TMSB4 (Thymosin beta-4) in Sus scrofa

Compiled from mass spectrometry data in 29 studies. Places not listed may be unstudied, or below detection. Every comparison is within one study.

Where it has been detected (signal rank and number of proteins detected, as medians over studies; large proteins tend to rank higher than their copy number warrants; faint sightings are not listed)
- airway leukocytes [no. 15 of 2400 (1 study)]
- monocyte-derived macrophages (Sus scrofa with Suid alphaherpesvirus 1) [no. 11 of 200 (1 study)]
- lung lower lobe [no. 45 of 3200 (1 study)]
- lung upper lobe [no. 48 of 2900 (1 study)]
- WSL cells [no. 65 of 3300 (2 studies, 16 to 110)]
- monocyte-derived macrophages [no. 15 of 170 (1 study)]
- muscle satellite cells [no. 64 of 2700 (1 study)]
- lung [no. 51 of 920 (1 study)]
- monocyte-derived macrophages (Sus scrofa with African swine fever virus) [no. 31 of 270 (1 study)]
- pancreatic ductal organoids [no. 270 of 8300 (1 study)]
- adenohypophysis [no. 200 of 2600 (1 study)]
- lung [no. 280 of 4200 (2 studies, 28 to 530)]
- retina [no. 110 of 650 (1 study)]
- heart left ventricle [no. 210 of 2400 (2 studies, 63 to 360)]
- blood plasma [no. 140 of 1000 (1 study)]
- glomerulus [no. 170 of 1400 (1 study)]
- longissimus dorsi muscle [no. 340 of 5100 (1 study)]
- cerebral cortex [no. 470 of 4600 (1 study)]
- skeletal muscle (thigh) [no. 330 of 1700 (1 study)]
- skeletal muscle [no. 300 of 1400 (3 studies, 230 to 300)]
- pancreas [no. 680 of 6500 (2 studies, 260 to 1100)]
- liver [no. 360 of 1500 (1 study)]
- granulosa cells [no. 750 of 4300 (1 study)]
- triceps brachii muscle [no. 360 of 950 (1 study)]
- biceps femoris muscle [no. 370 of 910 (1 study)]
- heart [no. 570 of 2000 (2 studies, 250 to 890)]
- skeletal muscle (upper arm) [no. 510 of 1600 (1 study)]
- caudate nucleus [no. 940 of 5100 (1 study)]
- anterior pituitary cells [no. 1300 of 6400 (1 study)]
- cerebrospinal fluid [no. 500 of 740 (1 study)]

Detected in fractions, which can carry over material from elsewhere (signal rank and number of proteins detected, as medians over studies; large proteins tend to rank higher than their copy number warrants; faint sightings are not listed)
- wound fluid, peptide fraction [no. 3 of 24 (1 study)]
- small intestine, extracellular matrix [no. 120 of 700 (1 study)]
- kidney, cytosol [no. 210 of 1600 (1 study)]
- gastric parietal cells, tubulovesicles [no. 360 of 2400 (1 study)]
- gastric parietal cells, stimulation-associated vesicles [no. 420 of 2400 (1 study)]

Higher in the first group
- GHR knockout vs wild type [adenohypophysis of 6-month-old pigs]: 1.5x (n=4)
- DMD exon 52 deletion vs wild type, younger than 1 week [skeletal muscle of domestic pigs]: 1.7x (n=4)
- DMD exon 52 deletion vs wild type, 4 months old [skeletal muscle of domestic pigs]: 2.2x (n=4)

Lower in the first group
- postnatal day 3 vs adult [liver microsomes of Göttingen minipigs]: 1.7x (n=4)
- postnatal day 1 vs adult [liver microsomes of Göttingen minipigs]: 1.8x (n=4)